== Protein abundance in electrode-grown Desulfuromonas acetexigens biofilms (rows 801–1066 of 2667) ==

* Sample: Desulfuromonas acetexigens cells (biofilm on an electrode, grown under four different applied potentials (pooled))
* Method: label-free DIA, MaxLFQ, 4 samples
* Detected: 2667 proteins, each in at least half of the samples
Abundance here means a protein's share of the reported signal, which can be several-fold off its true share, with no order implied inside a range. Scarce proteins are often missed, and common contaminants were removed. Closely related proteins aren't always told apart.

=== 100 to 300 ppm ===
symbol	accession	name
apt	A0A550JLQ8	Adenine phosphoribosyltransferase
aroC	A0A550JLP4	Chorismate synthase
asnS	A0A550JAF1	Asparagine--tRNA ligase
bamD	A0A550JB41	Outer membrane protein assembly factor BamD
cheD	A0A550JIM0	Probable chemoreceptor glutamine deamidase CheD
cmk	A0A550JKI8	Cytidylate kinase
cobO	A0A550JHK5	Corrinoid adenosyltransferase
deaD	A0A550JL12	ATP-dependent RNA helicase DeaD
dksA	A0A550J508	RNA polymerase-binding transcription factor DksA
dnaX	A0A550JBQ6	DNA polymerase III subunit gamma/tau
dprA	A0A550JGX8	DNA-protecting protein DprA
era	A0A550JKS0	GTPase Era
fabG	A0A550JF98	3-oxoacyl-ACP reductase FabG
FL622_00065	A0A550JK86	Insulinase family protein
FL622_00090	A0A550JLQ4	YihY family inner membrane protein
FL622_00130	A0A550JK79	Heavy metal translocating P-type ATPase
FL622_00170	A0A550JKA8	OmpA family protein
FL622_00330	A0A550JKC0	Hsp70 family protein
FL622_00375	A0A550JKG4	NfeD family protein
FL622_00385	A0A550JKF8	DUF885 domain-containing protein
FL622_00435	A0A550JKG6	Rrf2 family transcriptional regulator
FL622_00560	A0A550JKG7	Potassium/proton antiporter
FL622_00665	A0A550JKI5	Formate/nitrite transporter family protein
FL622_00750	A0A550JKJ6	SpoIIE family protein phosphatase
FL622_00885	A0A550JKN3	Aldehyde ferredoxin oxidoreductase
FL622_00910	A0A550JKQ0	Flavodoxin family protein
FL622_00970	A0A550JKS1	AMP-binding protein
FL622_00990	A0A550JKP8	YicC family protein
FL622_01005	A0A550JKP7	Bifunctional (P)ppGpp synthetase/guanosine-3',5'-bis(Diphosphate) 3'-pyrophosphohydrolase
FL622_01160	A0A550JKW9	histidine kinase
FL622_01175	A0A550JKU6	Purine-binding chemotaxis protein CheW
FL622_01185	A0A550JKW5	Chemotaxis protein methyltransferase
FL622_01215	A0A550JKX7	LptE family protein
FL622_01430	A0A550JKX8	DUF1858 domain-containing protein
FL622_01610	A0A550JL11	1-acyl-sn-glycerol-3-phosphate acyltransferase
FL622_01655	A0A550JL55	Creatininase family protein
FL622_01710	A0A550JL43	MCE family protein
FL622_01755	A0A550JL48	Stage 0 sporulation family protein
FL622_02145	A0A550JLC3	DUF1795 domain-containing protein
FL622_02175	A0A550JLB7	2-oxoacid:ferredoxin oxidoreductase subunit gamma
FL622_02195	A0A550JLC7	Cofactor-independent phosphoglycerate mutase
FL622_02230	A0A550JLC8	Uncharacterized protein
FL622_02235	A0A550JLC6	Cation transporter
FL622_02325	A0A550JLG7	Histidinol phosphate phosphatase domain-containing protein
FL622_02365	A0A550JLE7	PilZ domain-containing protein
FL622_02425	A0A550JLF5	Threonylcarbamoyl-AMP synthase
FL622_02455	A0A550JLH5	Bifunctional oligoribonuclease/PAP phosphatase NrnA
FL622_02560	A0A550JLJ7	HPr family phosphocarrier protein
FL622_02630	A0A550JLS2	KpsF/GutQ family sugar-phosphate isomerase
FL622_02730	A0A550JLL9	Aminopeptidase P family protein
FL622_02855	A0A550JLP3	Uncharacterized protein
FL622_03010	A0A550JIM2	Chemotaxis protein methyltransferase
FL622_03240	A0A550JIT6	Lactoylglutathione lyase
FL622_03290	A0A550JIV0	Nucleoside diphosphate kinase regulator
FL622_03345	A0A550JIU0	Hsp20/alpha crystallin family protein
FL622_03435	A0A550JIV6	EAL domain-containing protein
FL622_03440	A0A550JIX5	Ferritin
FL622_03445	A0A550JIX7	Uncharacterized protein
FL622_03635	A0A550JJ01	DUF3422 domain-containing protein
FL622_03765	A0A550JJ22	C4-type zinc ribbon domain-containing protein
FL622_03795	A0A550JJ67	CvpA family protein
FL622_03800	A0A550JJ41	GatB/YqeY domain-containing protein
FL622_03920	A0A550JJ45	Nitrite/sulfite reductase
FL622_03980	A0A550JJ68	Helix-turn-helix domain-containing protein
FL622_04035	A0A550JJ59	Class I SAM-dependent methyltransferase
FL622_04180	A0A550JJA1	DUF3187 family protein
FL622_04185	A0A550JJ99	DUF4136 domain-containing protein
FL622_04360	A0A550JJH7	2-oxo acid dehydrogenase subunit E2
FL622_04390	A0A550JJF5	SPOR domain-containing protein
FL622_04440	A0A550JJG8	histidine kinase
FL622_04735	A0A550JJL5	Sulphur transport domain-containing protein
FL622_04890	A0A550JH53	glutamate dehydrogenase
FL622_04955	A0A550JH52	Phosphate/phosphite/phosphonate ABC transporter substrate-binding protein
FL622_05205	A0A550JHA5	Type I polyketide synthase
FL622_05220	A0A550JHA1	Efflux RND transporter periplasmic adaptor subunit
FL622_05480	A0A550JHW3	Bifunctional (P)ppGpp synthetase/guanosine-3',5'-bis(Diphosphate) 3'-pyrophosphohydrolase
FL622_05490	A0A550JHF1	FAD-dependent oxidoreductase
FL622_05505	A0A550JHG3	DNA repair exonuclease
FL622_05580	A0A550JHG5	BIG2 domain-containing protein
FL622_05800	A0A550JHK3	Flagellar assembly protein T N-terminal domain-containing protein
FL622_05990	A0A550JHN6	dTDP-glucose 4,6-dehydratase
FL622_06040	A0A550JHS0	Glycosyltransferase
FL622_06075	A0A550JHS5	Glycosyltransferase family 4 protein
FL622_06105	A0A550JHR7	3-deoxy-D-manno-octulosonic acid transferase
FL622_06115	A0A550JHZ9	ABC transporter ATP-binding protein
FL622_06185	A0A550JHS7	HlyC/CorC family transporter
FL622_06270	A0A550JHW0	Ferredoxin
FL622_06425	A0A550JG78	DUF560 domain-containing protein
FL622_06640	A0A550JGE0	AAA family ATPase
FL622_06885	A0A550JGG6	DUF2177 family protein
FL622_06920	A0A550JGH1	SPOR domain-containing protein
FL622_06955	A0A550JGH0	Doubled CXXCH motif domain-containing protein
FL622_07085	A0A550JGJ8	EAL domain-containing protein
FL622_07240	A0A550JGM4	Glycosyltransferase
FL622_07280	A0A550JGP3	ATP-grasp domain-containing protein
FL622_07350	A0A550JGP7	PilZ domain-containing protein
FL622_07365	A0A550JGQ0	histidine kinase
FL622_07370	A0A550JGP4	Cold-shock protein
FL622_07510	A0A550JGU7	UPF0502 protein FL622_07510
FL622_07565	A0A550JGT2	GerMN domain-containing protein
FL622_07645	A0A550JGY0	Ferritin
FL622_07735	A0A550JGX5	Phospholipase A1
FL622_07945	A0A550JEV7	DNA 3'-5' helicase
FL622_07990	A0A550JET2	Hsp20/alpha crystallin family protein
FL622_08000	A0A550JET1	Uncharacterized protein
FL622_08115	A0A550JEY5	Outer membrane lipoprotein carrier protein LolA
FL622_08125	A0A550JEZ9	Chemotaxis protein CheA
FL622_08350	A0A550JF09	DUF615 domain-containing protein
FL622_08440	A0A550JF41	Sensor protein
FL622_08465	A0A550JF60	Sodium ion-translocating decarboxylase subunit beta
FL622_08490	A0A550JF53	DUF748 domain-containing protein
FL622_08580	A0A550JF75	Radical SAM protein
FL622_08655	A0A550JF79	DUF445 family protein
FL622_08730	A0A550JFA4	ATP-binding protein
FL622_08750	A0A550JF80	PEGA domain-containing protein
FL622_09135	A0A550JFG3	F5/8 type C domain-containing protein
FL622_09410	A0A550JD12	DUF4388 domain-containing protein
FL622_09430	A0A550JD39	Smr domain-containing protein
FL622_09590	A0A550JD70	Sigma-54-dependent Fis family transcriptional regulator
FL622_09675	A0A550JD80	HD domain-containing protein
FL622_09685	A0A550JD87	histidine kinase
FL622_09710	A0A550JD93	TonB-dependent receptor
FL622_10260	A0A550JDJ1	HEAT repeat domain-containing protein
FL622_10370	A0A550JB70	TRAP transporter fused permease subunit
FL622_10480	A0A550JB81	Class I SAM-dependent methyltransferase
FL622_10610	A0A550JBA2	Penicillin-binding protein activator LpoB
FL622_10680	A0A550JBF9	Lipoprotein
FL622_10810	A0A550JBQ2	RcnB family protein
FL622_11535	A0A550JAI1	Sulfurtransferase
FL622_11550	A0A550JAY5	Amino acid-binding protein
FL622_11710	A0A550JAT5	ATP-binding protein
FL622_11810	A0A550JAM4	Type II secretion system protein H
FL622_11920	A0A550JAP4	Cation-translocating P-type ATPase
FL622_11985	A0A550JAQ5	Permease
FL622_11995	A0A550JB96	Class I SAM-dependent methyltransferase
FL622_12140	A0A550J8Y0	DEAD/DEAH box helicase
FL622_12175	A0A550J955	GspB domain-containing protein
FL622_12180	A0A550J8V3	AAA family ATPase
FL622_12355	A0A550J8X7	ATP-binding protein
FL622_12530	A0A550J956	TPM domain-containing protein
FL622_12535	A0A550J990	TPM domain-containing protein
FL622_12575	A0A550J928	ATP-binding cassette domain-containing protein
FL622_12580	A0A550J988	ABC transporter permease
FL622_12745	A0A550J958	Fibronectin type-III domain-containing protein
FL622_12805	A0A550J9J0	6-bladed beta-propeller
FL622_13000	A0A550J8D2	Sensor domain-containing diguanylate cyclase
FL622_13015	A0A550J892	Polyprenyl synthetase family protein
FL622_13080	A0A550J8A7	Type II secretion system protein GspC N-terminal domain-containing protein
FL622_13085	A0A550J8E6	Type 4a pilus biogenesis protein PilO
FL622_13190	A0A550J8C2	Peptidase M16
FL622_13205	A0A550J8P1	Purine nucleoside phosphorylase
FL622_13220	A0A550J8G9	Tetratricopeptide repeat protein
FL622_13520	A0A550J7T0	SRPBCC family protein
FL622_13525	A0A550J7T2	Sensor domain-containing diguanylate cyclase
FL622_13545	A0A550J7T8	histidine kinase
FL622_13675	A0A550J7W0	Aldehyde ferredoxin oxidoreductase family protein
FL622_13685	A0A550J7Y1	EAL domain-containing protein
FL622_13920	A0A550J810	Cation acetate symporter
FL622_13960	A0A550J781	DUF2235 domain-containing protein
FL622_14220	A0A550J7M8	DUF1573 domain-containing protein
FL622_14935	A0A550J704	Sigma-54-dependent Fis family transcriptional regulator
FL622_14980	A0A550J6H3	AAA family ATPase
FL622_14990	A0A550J6K3	Zinc-dependent alcohol dehydrogenase family protein
FL622_15055	A0A550J6H9	Cation acetate symporter
FL622_15065	A0A550J6B1	CBS domain-containing protein
FL622_15145	A0A550J6G7	DUF523 and DUF1722 domain-containing protein
FL622_15210	A0A550J6F8	histidine kinase
FL622_15300	A0A550J6Q8	Flavodoxin family protein
FL622_15355	A0A550J632	Aldehyde dehydrogenase (NADP(+))
FL622_15425	A0A550J6A8	GRAM domain-containing protein
FL622_15510	A0A550J657	Uncharacterized protein
FL622_15560	A0A550J616	histidine kinase
FL622_15610	A0A550J623	Site-specific DNA-methyltransferase
FL622_15655	A0A550J5R7	LEA type 2 family protein
FL622_15660	A0A550J5Q9	DUF3482 domain-containing protein
FL622_15745	A0A550J640	HEAT repeat domain-containing protein
FL622_15750	A0A550J5T6	HD-GYP domain-containing protein
FL622_15755	A0A550J5V0	HEAT repeat domain-containing protein
FL622_15820	A0A550J5R6	1-acyl-sn-glycerol-3-phosphate acyltransferase
FL622_15840	A0A550J615	Type II secretion system protein E
FL622_15910	A0A550J673	SDR family oxidoreductase
FL622_16120	A0A550J5I6	Na(+)/H(+) antiporter subunit D
FL622_16165	A0A550J5N0	Cation transporter
FL622_16175	A0A550J5J4	Uncharacterized protein
FL622_16290	A0A550J5A1	Hydrogenase
FL622_16485	A0A550J502	DUF3696 domain-containing protein
FL622_16530	A0A550J509	histidine kinase
FL622_16615	A0A550J555	BCCT family transporter
FL622_16635	A0A550J526	Cyclase family protein
FL622_17070	A0A550J3F2	Helix-turn-helix transcriptional regulator
fliN	A0A550JIR6	Flagellar motor switch protein FliN
fliO	A0A550JIP3	Flagellar protein
fumC	A0A550JGA6	Fumarate hydratase class II
glnD	A0A550JLD3	Bifunctional uridylyltransferase/uridylyl-removing enzyme
gltX	A0A550JKV8	Glutamate--tRNA ligase
gmhA	A0A550JHP6	Phosphoheptose isomerase
gpsA	A0A550J5I7	Glycerol-3-phosphate dehydrogenase
gspN	A0A550JGU1	Type II secretion system protein GspN
hemA	A0A550JFK7	Glutamyl-tRNA reductase
hemH	A0A550JAT1	Ferrochelatase
hflC	A0A550JH15	Protein HflC
hflK	A0A550JH08	Protein HflK
hisF	A0A550JJ23	Imidazole glycerol phosphate synthase subunit HisF
hisS	A0A550J8S2	Histidine--tRNA ligase
hslV	A0A550J6E3	ATP-dependent protease subunit HslV
hypB	A0A550JGR3	Hydrogenase nickel incorporation protein HypB
ilvA	A0A550JKF9	L-threonine dehydratase
ispG	A0A550J698	4-hydroxy-3-methylbut-2-en-1-yl diphosphate synthase (flavodoxin)
larC	A0A550J6K9	Putative nickel insertion protein
lpdA	A0A550JHB5	Dihydrolipoyl dehydrogenase
lptF	A0A550JLN2	Lipopolysaccharide export system permease protein LptF
lpxB	A0A550JHR5	Lipid-A-disaccharide synthase
maf	A0A550JLE0	7-methyl-GTP pyrophosphatase
malQ	A0A550JAV7	4-alpha-glucanotransferase
mnmG	A0A550J5P9	tRNA uridine 5-carboxymethylaminomethyl modification enzyme MnmG
moaC	A0A550J505	Cyclic pyranopterin monophosphate synthase
mqnD	A0A550JGA8	1,4-dihydroxy-6-naphtoate synthase
murA	A0A550JJ52	UDP-N-acetylglucosamine 1-carboxyvinyltransferase
mutS	A0A550JLE1	DNA mismatch repair protein MutS
nadE	A0A550J6U3	Glutamine-dependent NAD(+) synthetase
nadK	A0A550J976	NAD kinase
nifU	A0A550JKI1	Fe-S cluster assembly scaffold protein NifU
nnrE	A0A550JJD3	Bifunctional NAD(P)H-hydrate repair enzyme
nqrA	A0A550JFK6	Na(+)-translocating NADH-quinone reductase subunit A
nqrF	A0A550JF11	Na(+)-translocating NADH-quinone reductase subunit F
nspC	A0A550JF13	Carboxynorspermidine/carboxyspermidine decarboxylase
ntrC	A0A550JDH0	DNA-binding transcriptional regulator NtrC
pap	A0A550JH20	Polyphosphate:AMP phosphotransferase
pgeF	A0A550JJA0	Purine nucleoside phosphorylase
ppc	A0A550JDC4	Phosphoenolpyruvate carboxylase
ppsA	A0A550J5B8	Phosphoenolpyruvate synthase
prfA	A0A550JJ29	Peptide chain release factor 1
prsT	A0A550JJE7	PEP-CTERM system TPR-repeat protein PrsT
pyrD	A0A550JLQ0	Dihydroorotate dehydrogenase
rapZ	A0A550JLJ2	Nucleotide-binding protein FL622_02585
rfbC	A0A550JHQ8	dTDP-4-dehydrorhamnose 3,5-epimerase
rhlB	A0A550JJB1	ATP-dependent RNA helicase RhlB
rph	A0A550JK90	Ribonuclease PH
rpoN	A0A550JLL1	RNA polymerase sigma-54 factor
rsmA	A0A550JH40	Ribosomal RNA small subunit methyltransferase A
rsmH	A0A550J754	Ribosomal RNA small subunit methyltransferase H
selA	A0A550J7S7	L-seryl-tRNA(Sec) selenium transferase
selB	A0A550J721	Selenocysteine-specific elongation factor
serB	A0A550J966	Phosphoserine phosphatase
thiD	A0A550J980	Thiamine-phosphate synthase
thyX	A0A550JJK8	Flavin-dependent thymidylate synthase
tilS	A0A550JJC5	tRNA(Ile)-lysidine synthase
trpA	A0A550J779	Tryptophan synthase alpha chain
trpC	A0A550JJA2	Indole-3-glycerol phosphate synthase
trxB	A0A550JGD7	Thioredoxin reductase
ychF	A0A550JDG9	Ribosome-binding ATPase YchF

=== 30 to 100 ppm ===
gene	accession	protein name
coaX	A0A550JKB3	Type III pantothenate kinase
FL622_02190	A0A550JLC9	4Fe-4S dicluster domain-containing protein
FL622_04480	A0A550JJF7	TIGR03016 family PEP-CTERM system-associated outer membrane protein
FL622_06975	A0A550JGH4	Doubled CXXCH motif domain-containing protein
FL622_07850	A0A550JH03	Pyridoxal phosphate homeostasis protein
FL622_09530	A0A550JD18	Transporter
FL622_12105	A0A550JAS4	AsmA-like C-terminal domain-containing protein
FL622_12605	A0A550J9C5	GntR family transcriptional regulator
FL622_13100	A0A550J8B2	Pilus assembly protein PilB
FL622_14940	A0A550J6X2	DUF2157 domain-containing protein
FL622_15760	A0A550J5S9	PAS domain S-box protein
FL622_16795	A0A550J3U6	histidine kinase
hypD	A0A550JGQ1	Hydrogenase maturation factor
mqnE	A0A550JBX9	Aminodeoxyfutalosine synthase
rnj	A0A550J5W1	Ribonuclease J